Yersinia pestis tsf – Elongation factor Ts

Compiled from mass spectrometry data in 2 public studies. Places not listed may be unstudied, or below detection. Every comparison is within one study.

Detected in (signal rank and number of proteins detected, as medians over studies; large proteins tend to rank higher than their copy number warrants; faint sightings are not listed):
- flea proventriculus (Yersinia pestis with Xenopsylla cheopis); rank 25 of 1300 (1 study)
- cultured cells; rank 31 of 1600 (1 study)

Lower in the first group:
- Yersinia pestis KIM10+ grown in LB broth at 37 °C to mid-exponential phase | hdfR deletion vs wild type, grown at 37 °C | 1.5-fold (n=5)